# At1g06650, 1-aminocyclopropane-1-carboxylate oxidase homolog 3 in Arabidopsis thaliana [Q8H1S4]

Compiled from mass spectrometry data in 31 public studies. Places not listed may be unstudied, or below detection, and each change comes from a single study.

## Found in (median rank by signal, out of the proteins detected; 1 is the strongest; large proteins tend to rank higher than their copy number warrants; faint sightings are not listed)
* leaf epidermis (Arabidopsis thaliana with Fusarium graminearum)  #1500 of 3600 (1 study)
* leaf  #1400 of 3100 (6 studies, 1100 to 2600)
* whole plant  #2200 of 4600 (5 studies, 1200 to 2500)
* cell suspension culture  #2300 of 4800 (1 study)
* rosette  #2100 of 3800 (3 studies, 1000 to 2500)
* leaf epidermis  #2000 of 3700 (1 study)
* seedling  #2500 of 5400 (9 studies, middle half 1600 to 2900)
* shoot  #2300 of 4100 (4 studies, 2000 to 4000)
* seed  #4100 of 7800 (1 study)

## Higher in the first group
* whole seedlings of Arabidopsis thaliana Col-0 grown 3 days in the dark; 24 h white light vs 0 h (etiolated): 2.6x (n=3)
* whole seedlings of Arabidopsis thaliana Col-0 grown 3 days in the dark; 72 h white light vs 0 h (etiolated): 3.1x (n=3)
* whole seedlings of Arabidopsis thaliana Col-0 grown 3 days in the dark; 96 h white light vs 0 h (etiolated): 3.5x (n=3)
* shoots of 14-day-old Arabidopsis thaliana seedlings grown on MS Gelzan plates; proUBQ10::sfGFP-MfnG (OMY-producing) vs wild type: 1.6x (n=3)
* Arabidopsis thaliana Col-0 plants; nitrogen starvation vs control with nitrogen: 1.5x (n=4)
* Arabidopsis thaliana plants; nitrogen starvation vs control with nitrogen, in atg7 knockout: 1.8x (n=4)
* Arabidopsis thaliana plants; nitrogen starvation vs control with nitrogen, in atg8 nine-gene mutant: 1.7x (n=4)

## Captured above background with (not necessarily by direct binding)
* streptavidin-enriched biotinylated proteins from aerial parts of estradiol-induced transgenic Arabidopsis thaliana plants; MKK2-TurboID pull-down vs TurboID alone: 3.4x (n=3)